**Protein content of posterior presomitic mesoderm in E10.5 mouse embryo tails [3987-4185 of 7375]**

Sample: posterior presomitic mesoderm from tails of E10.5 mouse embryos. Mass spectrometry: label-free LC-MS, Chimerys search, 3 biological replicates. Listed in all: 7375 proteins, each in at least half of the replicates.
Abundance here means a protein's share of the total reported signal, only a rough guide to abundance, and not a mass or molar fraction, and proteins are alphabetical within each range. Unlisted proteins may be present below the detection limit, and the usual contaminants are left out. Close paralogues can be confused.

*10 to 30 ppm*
2210016L21Rik; 9530068E07Rik; Aar2; Abcb10; Abhd10; Acbd6; Acsl1; Actr8; Afap1l1.
Ak6; Alms1; Ankrd13a; Apom; Arfip2; Armh3; Arpin; Arxes1; Asrgl1.
Atg4b; Atl3; Atpaf1; Aven; Bend3; Bola1; Casp2; Cc2d1b; Ccdc137.
Ccdc167; Cfap36; Chek2; Clstn1; Cnot4; Col4a1; Coro2b; Cript; Cst3.
Ctdspl2; Ctu1; Ddx31; Dhx33; Dmac2l; Dnajb12; Dnajc21; Dnajc5; Dnm3.
Dohh; Dzip3; E2f4; Ecsit; Eef1akmt1; Eef1akmt2; Eif2ak4; Emsy; Erbb2.
Espl1; Evl; Exoc3; Fam169a; Fiz1; Frmd8; Gabpb1; gag-pro-pol; Gatd1.
Gga3; Gid8; Gins2; Gosr1; Gosr2; Gpx8; Haus8; Hax1; Heatr5b.
Hira; Hoxb1; Hoxc12; Ing4; Iqsec1; Irf3; Irs1; Jagn1; Kat14.
Kat8; Kctd1; Kiaa2013; Lamtor1; Leng8; Lin28b; LOC72520; Lsr; Man2c1.
Map2k3; Map6; Mapk7; Mapk9; Mavs; Mcl1; Med22; Mex3b; Mff.
Mier1; Mipep; Mmgt1; Mocs3; Mrpl14; Mrpl40; Mrps15; Mrps18b; Mrps33.
Mtmr4; Myl9; Ndufb1; Nek3; Nenf; Nfxl1; Ngfr; Nt5c3a; Numb.
Osbpl1a; P4ha2; Pank4; Pawr; Per1; Pex5; Phf3; Pip4k2c; Ppt1.
Preb; Prkd3; Psmg3; Ptpn14; Ptprk; DCN1-like protein (Q3TMV8); Uncharacterized protein C1orf50 homolog (Q5EBG8); Ester hydrolase C11orf54 homolog (Q91V76); Rab23.
Rbl1; Rbpms; Rev1; Ripor1; Rmnd5a; Rp9; Rpia; Rsl24d1; Rusf1.
Rwdd4; Scaf1; Sdhc; Sec24a; Senp7; Sepsecs; Serpinc1; Slc12a4; Slc35b2.
Smpd2; Smyd3; Snx4; Sord; Sp1; Sparc; Spock2; Srek1; Stam2.
Stk39; Stxbp3; Tanc1; Tasor; Tax1bp3; Tbl1xr1; Tcf20; Tle5; Tmem167a.
Tmt1a; Tmtc3; Tor1b; Tpd52; Trim2; Trim56; Trio; Trmt61a; Tro.
Tubb2a; Uggt2; Uhrf2; Uri1; Usp28; Vma22; Vps33a; Vps4a; Vwa2.
Wbp4; Wdr89; Wnt3a; Xpnpep3; Yeats2; Zfp362; Zfp871; Zfp91; Znf281.
Znf568.